Title: yqjK (Uncharacterized protein YqjK) in Escherichia coli [Q47710]

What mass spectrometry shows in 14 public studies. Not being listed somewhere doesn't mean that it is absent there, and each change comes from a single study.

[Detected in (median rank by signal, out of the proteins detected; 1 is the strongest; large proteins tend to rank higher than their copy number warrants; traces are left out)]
- biofilm: #870 of 2400 (1 study)
- cultured cells: #1100 of 2100 (10 studies, middle half 880 to 1200)
- cultured cells (Escherichia coli with Escherichia phage hildybeyeler): #1300 of 2400 (1 study)

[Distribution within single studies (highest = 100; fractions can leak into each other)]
- fractions of cultured cells: Tris/SDS-soluble fraction 100, Tris/Triton X-100-soluble fraction 32

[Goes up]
- editing-deficient IleRS vs wild-type IleRS, both with clpB deletion and valine added — Escherichia coli K-12 cells — 1.6× (n=4)
- valine added vs no addition, editing-deficient IleRS with clpB deletion — Escherichia coli K-12 cells — 1.8× (n=4)
- valine added vs no addition, editing-deficient IleRS — Escherichia coli K-12 cells — 2.4× (n=4)

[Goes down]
- CP4-57 prophage deletion vs wild type, both with pMW118 vector — Escherichia coli BW25113 cultures carrying the pMW118 vector — 3.1× (n=3)
- hfq deletion vs wild type — Escherichia coli K-12 MG1655 cells grown in Gutnick minimal medium and nitrogen-starved for 24 h — 4.6× (n=3)
- evolved K4Me2 vs K4e parental strain — engineered formatotrophic Escherichia coli K4 strains — 3.1× (n=3)

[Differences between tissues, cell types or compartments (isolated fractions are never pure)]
- Tris/Triton X-100-soluble fraction vs Tris-soluble fraction — Escherichia coli K-12 MG1655 cells grown in LB to early stationary phase — quantified only in Triton-soluble (n=3)
- Tris/SDS-soluble fraction vs Tris-soluble fraction — Escherichia coli K-12 MG1655 cells grown in LB to early stationary phase — quantified only in SDS-soluble (n=3)